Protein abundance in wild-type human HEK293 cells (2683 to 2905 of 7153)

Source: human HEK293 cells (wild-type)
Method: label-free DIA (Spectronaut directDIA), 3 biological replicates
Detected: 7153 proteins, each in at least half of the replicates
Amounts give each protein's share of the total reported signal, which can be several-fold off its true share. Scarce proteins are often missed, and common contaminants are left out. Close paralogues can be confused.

{"rank": 2683, "gene_name": "SELENOF", "protein": "Selenoprotein F", "amount (ppm)": 43}
{"rank": 2684, "gene_name": "UBE2G2", "protein": "Ubiquitin-conjugating enzyme E2 G2", "amount (ppm)": 42}
{"rank": 2685, "gene_name": "NEDD4L", "protein": "E3 ubiquitin-protein ligase NEDD4-like", "amount (ppm)": 42}
{"rank": 2686, "gene_name": "AP3D1", "protein": "AP-3 complex subunit delta-1", "amount (ppm)": 42}
{"rank": 2687, "gene_name": "OSGEP", "protein": "tRNA N6-adenosine threonylcarbamoyltransferase", "amount (ppm)": 42}
{"rank": 2688, "gene_name": "RAB5B", "protein": "Ras-related protein Rab-5B", "amount (ppm)": 42}
{"rank": 2689, "gene_name": "EIF2B1", "protein": "Translation initiation factor eIF2B subunit alpha", "amount (ppm)": 42}
{"rank": 2690, "gene_name": "ABHD12", "protein": "Lysophosphatidylserine lipase ABHD12", "amount (ppm)": 42}
{"rank": 2691, "gene_name": "RBM12B", "protein": "RNA-binding protein 12B", "amount (ppm)": 42}
{"rank": 2692, "gene_name": "PRC1", "protein": "Protein regulator of cytokinesis 1", "amount (ppm)": 42}
{"rank": 2693, "gene_name": "ZFYVE1", "protein": "Zinc finger FYVE domain-containing protein 1", "amount (ppm)": 42}
{"rank": 2694, "gene_name": "FRG1", "protein": "Protein FRG1", "amount (ppm)": 42}
{"rank": 2695, "gene_name": "GOSR1", "protein": "Golgi SNAP receptor complex member 1", "amount (ppm)": 42}
{"rank": 2696, "gene_name": "OGFR", "protein": "Opioid growth factor receptor", "amount (ppm)": 42}
{"rank": 2697, "gene_name": "PRR3", "protein": "Proline-rich protein 3", "amount (ppm)": 42}
{"rank": 2698, "gene_name": "EFNB1", "protein": "Ephrin-B1", "amount (ppm)": 42}
{"rank": 2699, "gene_name": "HMBS", "protein": "Porphobilinogen deaminase", "amount (ppm)": 42}
{"rank": 2700, "gene_name": "TERF2IP", "protein": "Telomeric repeat-binding factor 2-interacting protein 1", "amount (ppm)": 42}
{"rank": 2701, "gene_name": "ABCB1", "protein": "ATP-dependent translocase ABCB1", "amount (ppm)": 42}
{"rank": 2702, "gene_name": "AMFR", "protein": "E3 ubiquitin-protein ligase AMFR", "amount (ppm)": 42}
{"rank": 2703, "gene_name": "CD99", "protein": "CD99 antigen", "amount (ppm)": 42}
{"rank": 2704, "gene_name": "DHRS4", "protein": "Dehydrogenase/reductase SDR family member 4", "amount (ppm)": 42}
{"rank": 2705, "gene_name": "WDR82", "protein": "WD repeat-containing protein 82", "amount (ppm)": 42}
{"rank": 2706, "gene_name": "LTN1", "protein": "E3 ubiquitin-protein ligase listerin", "amount (ppm)": 42}
{"rank": 2707, "gene_name": "ERBIN", "protein": "Erbin", "amount (ppm)": 42}
{"rank": 2708, "gene_name": "RAB4A", "protein": "Ras-related protein Rab-4A", "amount (ppm)": 42}
{"rank": 2709, "gene_name": "CSNK1E", "protein": "Casein kinase I isoform epsilon", "amount (ppm)": 42}
{"rank": 2710, "gene_name": "IRF2BP1", "protein": "Interferon regulatory factor 2-binding protein 1", "amount (ppm)": 42}
{"rank": 2711, "gene_name": "HBS1L", "protein": "HBS1-like protein", "amount (ppm)": 42}
{"rank": 2712, "gene_name": "EXOC5", "protein": "Exocyst complex component 5", "amount (ppm)": 42}
{"rank": 2713, "gene_name": "LIN28B", "protein": "Protein lin-28 homolog B", "amount (ppm)": 42}
{"rank": 2714, "gene_name": "UBE2R2", "protein": "Ubiquitin-conjugating enzyme E2 R2", "amount (ppm)": 42}
{"rank": 2715, "gene_name": "NCR3LG1", "protein": "Natural cytotoxicity triggering receptor 3 ligand 1", "amount (ppm)": 42}
{"rank": 2716, "gene_name": "MFN2", "protein": "Mitofusin-2", "amount (ppm)": 42}
{"rank": 2717, "gene_name": "PARD6G", "protein": "Partitioning defective 6 homolog gamma", "amount (ppm)": 42}
{"rank": 2718, "gene_name": "ATP6V1H", "protein": "V-type proton ATPase subunit H", "amount (ppm)": 42}
{"rank": 2719, "gene_name": "KATNA1", "protein": "Katanin p60 ATPase-containing subunit A1", "amount (ppm)": 42}
{"rank": 2720, "gene_name": "HAUS6", "protein": "HAUS augmin-like complex subunit 6", "amount (ppm)": 41}
{"rank": 2721, "gene_name": "SLC25A19", "protein": "Mitochondrial thiamine pyrophosphate carrier", "amount (ppm)": 41}
{"rank": 2722, "gene_name": "SDAD1", "protein": "Protein SDA1 homolog", "amount (ppm)": 41}
{"rank": 2723, "gene_name": "SPRYD4", "protein": "SPRY domain-containing protein 4", "amount (ppm)": 41}
{"rank": 2724, "gene_name": "CIZ1", "protein": "Cip1-interacting zinc finger protein", "amount (ppm)": 41}
{"rank": 2725, "gene_name": "TTC4", "protein": "Tetratricopeptide repeat protein 4", "amount (ppm)": 41}
{"rank": 2726, "gene_name": "TMEM9", "protein": "Proton-transporting V-type ATPase complex assembly regulator TMEM9", "amount (ppm)": 41}
{"rank": 2727, "gene_name": "CUL2", "protein": "Cullin-2", "amount (ppm)": 41}
{"rank": 2728, "gene_name": "SQSTM1", "protein": "Sequestosome-1", "amount (ppm)": 41}
{"rank": 2729, "gene_name": "DAG1", "protein": "Dystroglycan 1", "amount (ppm)": 41}
{"rank": 2730, "gene_name": "OGFOD1", "protein": "Prolyl 3-hydroxylase OGFOD1", "amount (ppm)": 41}
{"rank": 2731, "gene_name": "GINS2", "protein": "DNA replication complex GINS protein PSF2", "amount (ppm)": 41}
{"rank": 2732, "gene_name": "COPG2", "protein": "Coatomer subunit gamma-2", "amount (ppm)": 41}
{"rank": 2733, "gene_name": "EIF4A2", "protein": "Eukaryotic initiation factor 4A-II", "amount (ppm)": 41}
{"rank": 2734, "gene_name": "AP2A2", "protein": "AP-2 complex subunit alpha-2", "amount (ppm)": 41}
{"rank": 2735, "gene_name": "RCOR1", "protein": "REST corepressor 1", "amount (ppm)": 41}
{"rank": 2736, "gene_name": "PDXP", "protein": "Chronophin", "amount (ppm)": 41}
{"rank": 2737, "gene_name": "ZC3H18", "protein": "Zinc finger CCCH domain-containing protein 18", "amount (ppm)": 41}
{"rank": 2738, "gene_name": "TRMT1", "protein": "tRNA (guanine(26)-N(2))-dimethyltransferase", "amount (ppm)": 41}
{"rank": 2739, "gene_name": "PPM1F", "protein": "Protein phosphatase 1F", "amount (ppm)": 41}
{"rank": 2740, "gene_name": "FANCI", "protein": "Fanconi anemia group I protein", "amount (ppm)": 41}
{"rank": 2741, "gene_name": "TMED2", "protein": "Transmembrane emp24 domain-containing protein 2", "amount (ppm)": 41}
{"rank": 2742, "gene_name": "FASTKD5", "protein": "FAST kinase domain-containing protein 5, mitochondrial", "amount (ppm)": 41}
{"rank": 2743, "gene_name": "RNF5", "protein": "E3 ubiquitin-protein ligase RNF5", "amount (ppm)": 41}
{"rank": 2744, "gene_name": "GTF2B", "protein": "Transcription initiation factor IIB", "amount (ppm)": 41}
{"rank": 2745, "gene_name": "ATOX1", "protein": "Copper transport protein ATOX1", "amount (ppm)": 41}
{"rank": 2746, "gene_name": "GEMIN2", "protein": "Gem-associated protein 2", "amount (ppm)": 41}
{"rank": 2747, "gene_name": "PIGW", "protein": "Glucosaminyl-phosphatidylinositol-acyltransferase PIGW", "amount (ppm)": 41}
{"rank": 2748, "gene_name": "STOM", "protein": "Stomatin", "amount (ppm)": 41}
{"rank": 2749, "gene_name": "RNASEH2C", "protein": "Ribonuclease H2 subunit C", "amount (ppm)": 41}
{"rank": 2750, "gene_name": "SCAF8", "protein": "SR-related and CTD-associated factor 8", "amount (ppm)": 41}
{"rank": 2751, "gene_name": "AIF1L", "protein": "Allograft inflammatory factor 1-like", "amount (ppm)": 41}
{"rank": 2752, "gene_name": "WDR62", "protein": "WD repeat-containing protein 62", "amount (ppm)": 41}
{"rank": 2753, "gene_name": "TAX1BP3", "protein": "Tax1-binding protein 3", "amount (ppm)": 41}
{"rank": 2754, "gene_name": "SLC19A1", "protein": "Reduced folate transporter", "amount (ppm)": 41}
{"rank": 2755, "gene_name": "COPS7A", "protein": "COP9 signalosome complex subunit 7a", "amount (ppm)": 41}
{"rank": 2756, "gene_name": "IST1", "protein": "IST1 homolog", "amount (ppm)": 41}
{"rank": 2757, "gene_name": "CWC15", "protein": "Spliceosome-associated protein CWC15 homolog", "amount (ppm)": 41}
{"rank": 2758, "gene_name": "PLK1", "protein": "Serine/threonine-protein kinase PLK1", "amount (ppm)": 41}
{"rank": 2759, "gene_name": "GBA1", "protein": "Lysosomal acid glucosylceramidase", "amount (ppm)": 41}
{"rank": 2760, "gene_name": "CAB39", "protein": "Calcium-binding protein 39", "amount (ppm)": 41}
{"rank": 2761, "gene_name": "FSAF1", "protein": "40S small subunit processome assembly factor 1", "amount (ppm)": 41}
{"rank": 2762, "gene_name": "UQCC3", "protein": "Ubiquinol-cytochrome-c reductase complex assembly factor 3", "amount (ppm)": 41}
{"rank": 2763, "gene_name": "PC", "protein": "Pyruvate carboxylase, mitochondrial", "amount (ppm)": 41}
{"rank": 2764, "gene_name": "CHCHD1", "protein": "Small ribosomal subunit protein mS37", "amount (ppm)": 41}
{"rank": 2765, "gene_name": "MAD2L1", "protein": "Mitotic spindle assembly checkpoint protein MAD2A", "amount (ppm)": 41}
{"rank": 2766, "gene_name": "OPA1", "protein": "Dynamin-like GTPase OPA1, mitochondrial", "amount (ppm)": 41}
{"rank": 2767, "gene_name": "L2HGDH", "protein": "L-2-hydroxyglutarate dehydrogenase, mitochondrial", "amount (ppm)": 41}
{"rank": 2768, "gene_name": "MPI", "protein": "Mannose-6-phosphate isomerase", "amount (ppm)": 41}
{"rank": 2769, "gene_name": "ATAD2", "protein": "ATPase family AAA domain-containing protein 2", "amount (ppm)": 41}
{"rank": 2770, "gene_name": "SUMF2", "protein": "Inactive C-alpha-formylglycine-generating enzyme 2", "amount (ppm)": 41}
{"rank": 2771, "gene_name": "BCL2L13", "protein": "Bcl-2-like protein 13", "amount (ppm)": 41}
{"rank": 2772, "gene_name": "CTNNA2", "protein": "Catenin alpha-2", "amount (ppm)": 41}
{"rank": 2773, "gene_name": "MMS19", "protein": "MMS19 nucleotide excision repair protein homolog", "amount (ppm)": 40}
{"rank": 2774, "gene_name": "RO60", "protein": "RNA-binding protein RO60", "amount (ppm)": 40}
{"rank": 2775, "gene_name": "ARFIP1", "protein": "Arfaptin-1", "amount (ppm)": 40}
{"rank": 2776, "gene_name": "NEMP1", "protein": "Nuclear envelope integral membrane protein 1", "amount (ppm)": 40}
{"rank": 2777, "gene_name": "COX7A2L", "protein": "Cytochrome c oxidase subunit 7A2-like, mitochondrial", "amount (ppm)": 40}
{"rank": 2778, "gene_name": "GATC", "protein": "Glutamyl-tRNA(Gln) amidotransferase subunit C, mitochondrial", "amount (ppm)": 40}
{"rank": 2779, "gene_name": "YTHDC1", "protein": "YTH domain-containing protein 1", "amount (ppm)": 40}
{"rank": 2780, "gene_name": "GPC3", "protein": "Glypican-3", "amount (ppm)": 40}
{"rank": 2781, "gene_name": "EXOC7", "protein": "Exocyst complex component 7", "amount (ppm)": 40}
{"rank": 2782, "gene_name": "CARM1", "protein": "Histone-arginine methyltransferase CARM1", "amount (ppm)": 40}
{"rank": 2783, "gene_name": "DNAJC3", "protein": "DnaJ homolog subfamily C member 3", "amount (ppm)": 40}
{"rank": 2784, "gene_name": "STRIP1", "protein": "Striatin-interacting protein 1", "amount (ppm)": 40}
{"rank": 2785, "gene_name": "RPF2", "protein": "Ribosome production factor 2 homolog", "amount (ppm)": 40}
{"rank": 2786, "gene_name": "NT5DC2", "protein": "5'-nucleotidase domain-containing protein 2", "amount (ppm)": 40}
{"rank": 2787, "gene_name": "CDCA8", "protein": "Borealin", "amount (ppm)": 40}
{"rank": 2788, "gene_name": "SLC38A1", "protein": "Sodium-coupled neutral amino acid symporter 1", "amount (ppm)": 40}
{"rank": 2789, "gene_name": "TUBGCP2", "protein": "Gamma-tubulin complex component 2", "amount (ppm)": 40}
{"rank": 2790, "gene_name": "NELFA", "protein": "Negative elongation factor A", "amount (ppm)": 40}
{"rank": 2791, "gene_name": "CCDC137", "protein": "Coiled-coil domain-containing protein 137", "amount (ppm)": 40}
{"rank": 2792, "gene_name": "ANXA4", "protein": "Annexin A4", "amount (ppm)": 40}
{"rank": 2793, "gene_name": "BPNT1", "protein": "3'(2'),5'-bisphosphate nucleotidase 1", "amount (ppm)": 40}
{"rank": 2794, "gene_name": "RPS6KB1", "protein": "Ribosomal protein S6 kinase beta-1", "amount (ppm)": 40}
{"rank": 2795, "gene_name": "EXOSC2", "protein": "Exosome complex component RRP4", "amount (ppm)": 40}
{"rank": 2796, "gene_name": "ECPAS", "protein": "Proteasome adapter and scaffold protein ECM29", "amount (ppm)": 40}
{"rank": 2797, "gene_name": "MRPS14", "protein": "Small ribosomal subunit protein uS14m", "amount (ppm)": 40}
{"rank": 2798, "gene_name": "ADPRS", "protein": "ADP-ribosylhydrolase ARH3", "amount (ppm)": 40}
{"rank": 2799, "gene_name": "NAGK", "protein": "N-acetyl-D-glucosamine kinase", "amount (ppm)": 40}
{"rank": 2800, "gene_name": "PPP3R1", "protein": "Calcineurin subunit B type 1", "amount (ppm)": 40}
{"rank": 2801, "gene_name": "GCLC", "protein": "Glutamate--cysteine ligase catalytic subunit", "amount (ppm)": 40}
{"rank": 2802, "gene_name": "CAMK2B", "protein": "Calcium/calmodulin-dependent protein kinase type II subunit beta", "amount (ppm)": 40}
{"rank": 2803, "gene_name": "CWC22", "protein": "Pre-mRNA-splicing factor CWC22 homolog", "amount (ppm)": 40}
{"rank": 2804, "gene_name": "SIRT2", "protein": "NAD-dependent protein deacetylase sirtuin-2", "amount (ppm)": 40}
{"rank": 2805, "gene_name": "PUS7", "protein": "Pseudouridylate synthase 7 homolog", "amount (ppm)": 40}
{"rank": 2806, "gene_name": "ORC6", "protein": "Origin recognition complex subunit 6", "amount (ppm)": 39}
{"rank": 2807, "gene_name": "EXOC4", "protein": "Exocyst complex component 4", "amount (ppm)": 39}
{"rank": 2808, "gene_name": "KAT7", "protein": "Histone acetyltransferase KAT7", "amount (ppm)": 39}
{"rank": 2809, "gene_name": "EARS2", "protein": "Nondiscriminating glutamyl-tRNA synthetase EARS2, mitochondrial", "amount (ppm)": 39}
{"rank": 2810, "gene_name": "ADD2", "protein": "Beta-adducin", "amount (ppm)": 39}
{"rank": 2811, "gene_name": "NFYC", "protein": "Nuclear transcription factor Y subunit gamma", "amount (ppm)": 39}
{"rank": 2812, "gene_name": "ABCB7", "protein": "Iron-sulfur clusters transporter ABCB7, mitochondrial", "amount (ppm)": 39}
{"rank": 2813, "gene_name": "YY1", "protein": "Transcriptional repressor protein YY1", "amount (ppm)": 39}
{"rank": 2814, "gene_name": "TNPO2", "protein": "Transportin-2", "amount (ppm)": 39}
{"rank": 2815, "gene_name": "PHKB", "protein": "Phosphorylase b kinase regulatory subunit beta", "amount (ppm)": 39}
{"rank": 2816, "gene_name": "EIF4EBP1", "protein": "Eukaryotic translation initiation factor 4E-binding protein 1", "amount (ppm)": 39}
{"rank": 2817, "gene_name": "FAM241A", "protein": "Uncharacterized protein FAM241A", "amount (ppm)": 39}
{"rank": 2818, "gene_name": "MAN1A1", "protein": "Mannosyl-oligosaccharide 1,2-alpha-mannosidase IA", "amount (ppm)": 39}
{"rank": 2819, "gene_name": "MFGE8", "protein": "Lactadherin", "amount (ppm)": 39}
{"rank": 2820, "gene_name": "COQ8B", "protein": "Atypical kinase COQ8B, mitochondrial", "amount (ppm)": 39}
{"rank": 2821, "gene_name": "NIT2", "protein": "Omega-amidase NIT2", "amount (ppm)": 39}
{"rank": 2822, "gene_name": "CDK13", "protein": "Cyclin-dependent kinase 13", "amount (ppm)": 39}
{"rank": 2823, "gene_name": "AARSD1", "protein": "Alanyl-tRNA editing protein Aarsd1", "amount (ppm)": 39}
{"rank": 2824, "gene_name": "C12orf57", "protein": "Protein C10", "amount (ppm)": 39}
{"rank": 2825, "gene_name": "HK2", "protein": "Hexokinase-2", "amount (ppm)": 39}
{"rank": 2826, "gene_name": "SCYL1", "protein": "N-terminal kinase-like protein", "amount (ppm)": 39}
{"rank": 2827, "gene_name": "STX17", "protein": "Syntaxin-17", "amount (ppm)": 39}
{"rank": 2828, "gene_name": "POM121C", "protein": "Nuclear envelope pore membrane protein POM 121C", "amount (ppm)": 39}
{"rank": 2829, "gene_name": "P3H3", "protein": "Prolyl 3-hydroxylase 3", "amount (ppm)": 39}
{"rank": 2830, "gene_name": "ABCB10", "protein": "ATP-binding cassette sub-family B member 10, mitochondrial", "amount (ppm)": 39}
{"rank": 2831, "gene_name": "FLII", "protein": "Protein flightless-1 homolog", "amount (ppm)": 39}
{"rank": 2832, "gene_name": "COX15", "protein": "Heme A synthase COX15", "amount (ppm)": 39}
{"rank": 2833, "gene_name": "AMOT", "protein": "Angiomotin", "amount (ppm)": 39}
{"rank": 2834, "gene_name": "YIPF6", "protein": "Protein YIPF6", "amount (ppm)": 39}
{"rank": 2835, "gene_name": "ASH2L", "protein": "Set1/Ash2 histone methyltransferase complex subunit ASH2", "amount (ppm)": 39}
{"rank": 2836, "gene_name": "UBA6", "protein": "Ubiquitin-like modifier-activating enzyme 6", "amount (ppm)": 39}
{"rank": 2837, "gene_name": "CSTF1", "protein": "Cleavage stimulation factor subunit 1", "amount (ppm)": 39}
{"rank": 2838, "gene_name": "FAM169A", "protein": "Soluble lamin-associated protein of 75 kDa", "amount (ppm)": 39}
{"rank": 2839, "gene_name": "FUNDC2", "protein": "FUN14 domain-containing protein 2", "amount (ppm)": 39}
{"rank": 2840, "gene_name": "ABCC4", "protein": "ATP-binding cassette sub-family C member 4", "amount (ppm)": 39}
{"rank": 2841, "gene_name": "EIF2B4", "protein": "Translation initiation factor eIF2B subunit delta", "amount (ppm)": 39}
{"rank": 2842, "gene_name": "NDRG3", "protein": "Protein NDRG3", "amount (ppm)": 39}
{"rank": 2843, "gene_name": "RTF1", "protein": "RNA polymerase-associated protein RTF1 homolog", "amount (ppm)": 39}
{"rank": 2844, "gene_name": "CCS", "protein": "Copper chaperone for superoxide dismutase", "amount (ppm)": 39}
{"rank": 2845, "gene_name": "SCAMP2", "protein": "Secretory carrier-associated membrane protein 2", "amount (ppm)": 39}
{"rank": 2846, "gene_name": "PAPSS1", "protein": "Bifunctional 3'-phosphoadenosine 5'-phosphosulfate synthase 1", "amount (ppm)": 39}
{"rank": 2847, "gene_name": "POLD2", "protein": "DNA polymerase delta subunit 2", "amount (ppm)": 39}
{"rank": 2848, "gene_name": "PPP1R2", "protein": "Protein phosphatase inhibitor 2", "amount (ppm)": 39}
{"rank": 2849, "gene_name": "RABGGTA", "protein": "Geranylgeranyl transferase type-2 subunit alpha", "amount (ppm)": 39}
{"rank": 2850, "gene_name": "SUN1", "protein": "SUN domain-containing protein 1", "amount (ppm)": 39}
{"rank": 2851, "gene_name": "ABI1", "protein": "Abl interactor 1", "amount (ppm)": 39}
{"rank": 2852, "gene_name": "MAPRE3", "protein": "Microtubule-associated protein RP/EB family member 3", "amount (ppm)": 39}
{"rank": 2853, "gene_name": "RBBP9", "protein": "Serine hydrolase RBBP9", "amount (ppm)": 38}
{"rank": 2854, "gene_name": "CAMK1", "protein": "Calcium/calmodulin-dependent protein kinase type 1", "amount (ppm)": 38}
{"rank": 2855, "gene_name": "PPP1R9A", "protein": "Neurabin-1", "amount (ppm)": 38}
{"rank": 2856, "gene_name": "NECAP2", "protein": "Adaptin ear-binding coat-associated protein 2", "amount (ppm)": 38}
{"rank": 2857, "gene_name": "CHD1", "protein": "Chromodomain-helicase-DNA-binding protein 1", "amount (ppm)": 38}
{"rank": 2858, "gene_name": "CA8", "protein": "Carbonic anhydrase-related protein", "amount (ppm)": 38}
{"rank": 2859, "gene_name": "GLE1", "protein": "mRNA export factor GLE1", "amount (ppm)": 38}
{"rank": 2860, "gene_name": "RFT1", "protein": "Man(5)GlcNAc(2)-PP-dolichol translocation protein RFT1", "amount (ppm)": 38}
{"rank": 2861, "gene_name": "AP2S1", "protein": "AP-2 complex subunit sigma", "amount (ppm)": 38}
{"rank": 2862, "gene_name": "HGH1", "protein": "Protein HGH1 homolog", "amount (ppm)": 38}
{"rank": 2863, "gene_name": "IRF2BP2", "protein": "Interferon regulatory factor 2-binding protein 2", "amount (ppm)": 38}
{"rank": 2864, "gene_name": "DLGAP5", "protein": "Disks large-associated protein 5", "amount (ppm)": 38}
{"rank": 2865, "gene_name": "NFYB", "protein": "Nuclear transcription factor Y subunit beta", "amount (ppm)": 38}
{"rank": 2866, "gene_name": "AP3M1", "protein": "AP-3 complex subunit mu-1", "amount (ppm)": 38}
{"rank": 2867, "gene_name": "TIGAR", "protein": "Fructose-2,6-bisphosphatase TIGAR", "amount (ppm)": 38}
{"rank": 2868, "gene_name": "FAM3C", "protein": "Protein FAM3C", "amount (ppm)": 38}
{"rank": 2869, "gene_name": "RAVER1", "protein": "Ribonucleoprotein PTB-binding 1", "amount (ppm)": 38}
{"rank": 2870, "gene_name": "EPN1", "protein": "Epsin-1", "amount (ppm)": 38}
{"rank": 2871, "gene_name": "GPC4", "protein": "Glypican-4", "amount (ppm)": 38}
{"rank": 2872, "gene_name": "XPO7", "protein": "Exportin-7", "amount (ppm)": 38}
{"rank": 2873, "gene_name": "GLB1", "protein": "Beta-galactosidase", "amount (ppm)": 38}
{"rank": 2874, "gene_name": "WDR44", "protein": "WD repeat-containing protein 44", "amount (ppm)": 38}
{"rank": 2875, "gene_name": "NIBAN2", "protein": "Protein Niban 2", "amount (ppm)": 38}
{"rank": 2876, "gene_name": "LAMP2", "protein": "Lysosome-associated membrane glycoprotein 2", "amount (ppm)": 38}
{"rank": 2877, "gene_name": "HDGFL3", "protein": "Hepatoma-derived growth factor-related protein 3", "amount (ppm)": 38}
{"rank": 2878, "gene_name": "IGF1R", "protein": "Insulin-like growth factor 1 receptor", "amount (ppm)": 38}
{"rank": 2879, "gene_name": "YIPF4", "protein": "Protein YIPF4", "amount (ppm)": 38}
{"rank": 2880, "gene_name": "STX4", "protein": "Syntaxin-4", "amount (ppm)": 38}
{"rank": 2881, "gene_name": "FUCA1", "protein": "Tissue alpha-L-fucosidase", "amount (ppm)": 38}
{"rank": 2882, "gene_name": "RBMS2", "protein": "RNA-binding motif, single-stranded-interacting protein 2", "amount (ppm)": 38}
{"rank": 2883, "gene_name": "PYM1", "protein": "Partner of Y14 and mago", "amount (ppm)": 38}
{"rank": 2884, "gene_name": "GOLGB1", "protein": "Golgin subfamily B member 1", "amount (ppm)": 38}
{"rank": 2885, "gene_name": "ORC2", "protein": "Origin recognition complex subunit 2", "amount (ppm)": 38}
{"rank": 2886, "gene_name": "GPATCH8", "protein": "G patch domain-containing protein 8", "amount (ppm)": 38}
{"rank": 2887, "gene_name": "LYPLA2", "protein": "Acyl-protein thioesterase 2", "amount (ppm)": 38}
{"rank": 2888, "gene_name": "PHF3", "protein": "PHD finger protein 3", "amount (ppm)": 38}
{"rank": 2889, "gene_name": "XRN1", "protein": "5'-3' exoribonuclease 1", "amount (ppm)": 38}
{"rank": 2890, "gene_name": "STRN4", "protein": "Striatin-4", "amount (ppm)": 38}
{"rank": 2891, "gene_name": "PI4K2A", "protein": "Phosphatidylinositol 4-kinase type 2-alpha", "amount (ppm)": 38}
{"rank": 2892, "gene_name": "RAP1A", "protein": "Ras-related protein Rap-1A", "amount (ppm)": 38}
{"rank": 2893, "gene_name": "MPHOSPH8", "protein": "M-phase phosphoprotein 8", "amount (ppm)": 38}
{"rank": 2894, "gene_name": "RFTN1", "protein": "Raftlin", "amount (ppm)": 38}
{"rank": 2895, "gene_name": "MEMO1", "protein": "Protein MEMO1", "amount (ppm)": 38}
{"rank": 2896, "gene_name": "ITGAV", "protein": "Integrin alpha-V", "amount (ppm)": 38}
{"rank": 2897, "gene_name": "STXBP2", "protein": "Syntaxin-binding protein 2", "amount (ppm)": 38}
{"rank": 2898, "gene_name": "MT-CO1", "protein": "Cytochrome c oxidase subunit 1", "amount (ppm)": 38}
{"rank": 2899, "gene_name": "NIPBL", "protein": "Nipped-B-like protein", "amount (ppm)": 38}
{"rank": 2900, "gene_name": "GCLM", "protein": "Glutamate--cysteine ligase regulatory subunit", "amount (ppm)": 38}
{"rank": 2901, "gene_name": "SCAF1", "protein": "Splicing factor, arginine/serine-rich 19", "amount (ppm)": 37}
{"rank": 2902, "gene_name": "PCM1", "protein": "Pericentriolar material 1 protein", "amount (ppm)": 37}
{"rank": 2903, "gene_name": "CSNK1A1", "protein": "Casein kinase I isoform alpha", "amount (ppm)": 37}
{"rank": 2904, "gene_name": "JAM3", "protein": "Junctional adhesion molecule C", "amount (ppm)": 37}
{"rank": 2905, "gene_name": "WASL", "protein": "Actin nucleation-promoting factor WASL", "amount (ppm)": 37}